Xenopus laevis XELAEV_18027426mg, 26S proteasome non-ATPase regulatory subunit 2

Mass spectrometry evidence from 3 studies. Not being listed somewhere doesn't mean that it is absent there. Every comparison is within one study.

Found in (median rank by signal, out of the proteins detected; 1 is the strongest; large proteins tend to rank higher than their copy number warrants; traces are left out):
oocytes — no. 2800 of 5100 (1 study)

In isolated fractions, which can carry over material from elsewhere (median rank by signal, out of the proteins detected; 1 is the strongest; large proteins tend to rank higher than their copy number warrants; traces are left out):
egg extract, chromatin — no. 79 of 460 (1 study)
D11 blastomere, aspirated subcellular portion — no. 340 of 1200 (1 study)